Rattus norvegicus Sgca Sarcoglycan, alpha [D3ZDQ9]

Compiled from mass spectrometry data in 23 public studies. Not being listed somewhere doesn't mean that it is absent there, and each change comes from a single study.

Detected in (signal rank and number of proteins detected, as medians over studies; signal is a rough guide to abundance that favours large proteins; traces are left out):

- right ventricle — #440 of 5300 (1 study)
- left ventricle — #460 of 5400 (1 study)
- right atrium — #590 of 5700 (1 study)
- left atrium — #610 of 5600 (1 study)
- heart — #610 of 4300 (8 studies, middle half 420 to 710)
- heart left ventricle — #540 of 3300 (4 studies, 360 to 1100)
- skeletal muscle — #590 of 3400 (1 study)
- plantaris muscle — #380 of 1100 (1 study)
- tibialis anterior muscle — #430 of 640 (1 study)
- cardiomyocytes — #1400 of 4700 (2 studies, 1200 to 1700)
- atrial cardiomyocytes — #1400 of 4400 (1 study)
- cardiomyocyte-neuron co-culture — #1300 of 2500 (1 study)

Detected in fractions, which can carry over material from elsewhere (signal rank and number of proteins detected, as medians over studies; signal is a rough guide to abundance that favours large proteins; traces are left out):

- L6 myoblasts, membranes — #1600 of 6200 (1 study)

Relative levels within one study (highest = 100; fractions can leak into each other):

- skeletal muscle 100, lung 5

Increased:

- membrane-enriched fraction of rat L6 myoblast cell line differentiated into myotubes; 1 day of differentiation vs undifferentiated myoblasts: 1.5× (n=3)
- membrane-enriched fraction of rat L6 myoblast cell line differentiated into myotubes; 3 days of differentiation vs undifferentiated myoblasts: 1.7× (n=3)
- membrane-enriched fraction of rat L6 myoblast cell line differentiated into myotubes; 7-day myotubes vs undifferentiated myoblasts: 2× (n=3)

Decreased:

- neonatal rat ventricular myocytes in culture; Tbx18 transduction vs GFP transduction: 1.4× (n=5)

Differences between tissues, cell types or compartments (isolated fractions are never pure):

- heart tissue of rats; left atrium vs left ventricle: 1.8× lower (n=3)
- heart tissue of rats; right atrium vs right ventricle: 1.8× lower (n=3)

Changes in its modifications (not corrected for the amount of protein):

- S377 phosphorylation (D3ZDQ9): differentiated rat L6 myotubes; aripiprazole vs untreated: 6.6× higher (n=4)
- S377 phosphorylation (D3ZDQ9): differentiated rat L6 myotubes; AICAR and A-769662 vs untreated: 2.8× higher (n=3)